# DHQS – 3-dehydroquinate synthase, chloroplastic, Solanum lycopersicum

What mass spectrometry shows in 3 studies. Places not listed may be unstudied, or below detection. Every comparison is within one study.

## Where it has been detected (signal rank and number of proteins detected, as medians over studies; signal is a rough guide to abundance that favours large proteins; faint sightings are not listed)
- stamen; rank 960 of 2100 (1 study)
- leaf; rank 1200 of 2100 (1 study)

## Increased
- xylem sap of hydroponically grown tomato plants; 300 µM MnCl2 vs 4.6 µM MnCl2 (8 days): 2.2× (n=6)